== MCM21, Inner kinetochore subunit MCM21 in Saccharomyces cerevisiae ==

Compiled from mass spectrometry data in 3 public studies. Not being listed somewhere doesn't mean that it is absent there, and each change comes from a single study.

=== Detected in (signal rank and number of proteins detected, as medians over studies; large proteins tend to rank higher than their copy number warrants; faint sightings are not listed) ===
  cultured cells: no. 2700 of 4100 (1 study)

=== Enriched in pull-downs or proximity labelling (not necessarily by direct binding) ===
  Sgo1-FLAG pull-down vs untagged control — anti-FLAG pull-downs of Sgo1-6His-3FLAG from benomyl-arrested Saccharomyces cerevisiae cells vs anti-FLAG pull-downs of untagged Sgo1 from benomyl-arrested Saccharomyces cerevisiae cells — 5.4-fold (n=5)

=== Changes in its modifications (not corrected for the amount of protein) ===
  T88 phosphorylation (Q06675): nitrogen starvation vs exponential growth, wild type — Saccharomyces cerevisiae wild-type cells grown in synthetic dextrose complete medium — 1.8-fold lower (n=6)